## Golgi apparatus membrane protein TVP23 homolog C (TVP23C) in Homo sapiens

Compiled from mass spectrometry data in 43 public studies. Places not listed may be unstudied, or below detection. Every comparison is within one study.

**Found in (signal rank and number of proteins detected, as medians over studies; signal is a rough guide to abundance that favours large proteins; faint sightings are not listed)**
- bone marrow mesenchymal stromal cells — rank 1400 of 5800 (1 study)
- duodenum — rank 740 of 1500 (1 study)
- synovial fibroblasts — rank 1900 of 6000 (1 study)
- bile duct — rank 1600 of 4600 (1 study)
- LNCaP cells — rank 2400 of 5100 (2 studies, 2000 to 2800)
- GAMG cells — rank 3000 of 6600 (1 study)
- astrocytes (Homo sapiens with Human immunodeficiency virus 1 with Severe acute respiratory syndrome coronavirus 2) — rank 2800 of 5600 (1 study)
- A431 cells — rank 2500 of 4400 (1 study)
- astrocytes — rank 2900 of 5600 (1 study)
- astrocytes (Homo sapiens with Severe acute respiratory syndrome coronavirus 2) — rank 2900 of 5600 (1 study)
- Huh7 cells (Homo sapiens with MERS coronavirus) — rank 3200 of 6900 (1 study)
- MDA-MB-231 cells — rank 3300 of 7000 (3 studies, 2800 to 4500)
- PSN1 cells — rank 3700 of 8900 (1 study)
- T47D cells — rank 3300 of 6900 (1 study)
- pancreatic islets — rank 2800 of 4700 (1 study)
- HCT116 cells — rank 3600 of 8100 (2 studies, 3000 to 4300)
- HT-1080 cells — rank 3800 of 8900 (1 study)
- craniopharyngioma — rank 3100 of 5300 (1 study)
- ovarian clear cell carcinoma cells — rank 3400 of 6100 (1 study)
- fibroblasts (Homo sapiens with Human betaherpesvirus 5) — rank 3700 of 6900 (1 study)
- fibroblasts — rank 3700 of 6800 (1 study)
- RKO cells — rank 3800 of 6600 (2 studies, 2600 to 4900)
- cervical squamous cell carcinoma cells — rank 3700 of 6300 (1 study)
- proximal tubular epithelial cells — rank 3800 of 6400 (1 study)
- Hs 578T cells — rank 3600 of 5800 (1 study)
- MCF7 and T47D cells — rank 4100 of 7400 (1 study)
- pericytes — rank 4000 of 6500 (1 study)
- MCF10A cells — rank 4000 of 6300 (1 study)
- HFFF-TERT fibroblasts (Homo sapiens with Human betaherpesvirus 5) — rank 4400 of 7800 (1 study)
- differentiated neural progenitor cells — rank 3900 of 5900 (1 study)
- colon organoids — rank 4400 of 7500 (1 study)
- SNU-C5 cells (Homo sapiens with Escherichia coli) — rank 5000 of 9100 (1 study)
- SNU-C5 cells — rank 4700 of 8000 (1 study)
- midbrain organoids — rank 4200 of 6300 (1 study)
- BT-549 cells — rank 4500 of 7000 (1 study)
- pericytes (Homo sapiens with Human immunodeficiency virus 1 with Severe acute respiratory syndrome coronavirus 2) — rank 4300 of 6500 (1 study)
- pericytes (Homo sapiens with Severe acute respiratory syndrome coronavirus 2) — rank 4500 of 6500 (1 study)
- PANC-1 cells — rank 5100 of 8400 (1 study)
- A549 cells (Homo sapiens with Simian adenovirus Y25 with Severe acute respiratory syndrome coronavirus 2) — rank 4500 of 6400 (1 study)
- IMR-90 cells — rank 5400 of 8500 (1 study)
- A549 cells (Homo sapiens with Influenza A virus) — rank 5500 of 8600 (1 study)
- BT-20 cells — rank 5500 of 8100 (1 study)
- ARPE-19 cells — rank 5700 of 8300 (1 study)

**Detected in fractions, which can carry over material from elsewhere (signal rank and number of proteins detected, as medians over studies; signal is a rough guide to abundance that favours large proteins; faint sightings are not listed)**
- K562 cells, lysosomes — rank 1100 of 3700 (1 study)

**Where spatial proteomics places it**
- ribosome (UniProt gives membrane) — U2OS cells

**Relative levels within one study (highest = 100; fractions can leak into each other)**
- biliary tract cancer cell lines 100, thyroid cancer cells 61, central nervous system cancer cell lines 55, upper aerodigestive tract cancer cell lines 50, down to haematopoietic and lymphoid cancer cell lines 18
- Kasumi-10 cells 100, COG-LL-332h cells 59, TALL-104 cells 57, CCRF-HSB-2 cells 57, down to HAL-01 cells 17

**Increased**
- 6 Gy irradiation (48 h) vs untreated, in PBRM1 knockout cells — human 1BR3-hTERT immortalized fibroblasts — 1.4x (n=2)
- day 2 vs day 0 of neuronal differentiation — H9 human embryonic stem cells differentiating into induced neurons by NGN2 induction — 1.4x (n=2)
- day 6 vs day 0 of neuronal differentiation — H9 human embryonic stem cells differentiating into induced neurons by NGN2 induction — 1.4x (n=2)
- day 8 vs day 0 of neuronal differentiation — H9 human embryonic stem cells differentiating into induced neurons by NGN2 induction — 1.5x (n=2)
- day 10 vs day 0 of neuronal differentiation — H9 human embryonic stem cells differentiating into induced neurons by NGN2 induction — 1.6x (n=2)
- day 12 vs day 0 of neuronal differentiation — H9 human embryonic stem cells differentiating into induced neurons by NGN2 induction — 1.4x (n=2)
- ATP6V1E1 knockdown vs non-targeting control — lysosomes isolated by Lyso-IP from human K562 CRISPRi cells (total lysosomal extract) — 1.7x (n=3)
- palbociclib (7 days) vs DMSO, in serum-containing medium — human MDA-MB-231 breast cancer cells — 2x (n=2)
- palbociclib (7 days) vs DMSO, serum-free medium for the last 24 h — human MDA-MB-231 breast cancer cells — 1.6x (n=3)

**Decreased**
- 25 µM mitragynine (24 h) vs DMSO vehicle — human HT-29 colorectal adenocarcinoma cells — quantified only in vehicle control (n=5)

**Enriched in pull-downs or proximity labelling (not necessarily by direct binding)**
- EGFP-MAST1 truncation mast168 pull-down vs EGFP alone — GFP-Trap pull-downs from human HEK293 cells overexpressing EGFP-tagged constructs — quantified only in MAST1 trunc 168 (n=3)

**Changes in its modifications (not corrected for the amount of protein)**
- S113 phosphorylation (Q96ET8): vvDD-IL2 vaccinia virus infection vs mock — human PANC-1 pancreatic carcinoma cells — 1.7x higher (n=4)
- S14 phosphorylation (Q96ET8): 2 µM rosiglitazone vs solvent control — differentiated human SGBS adipocytes at day 12 — 4.7x higher (n=4)
- S6 phosphorylation (Q96ET8): 2 µM rosiglitazone vs solvent control — differentiated human SGBS adipocytes at day 12 — 1.7x higher (n=4)
- S6 phosphorylation (Q96ET8): differentiated adipocytes (solvent) vs preadipocytes — differentiated human SGBS adipocytes at day 12 vs human SGBS preadipocytes — 4.3x higher (n=4)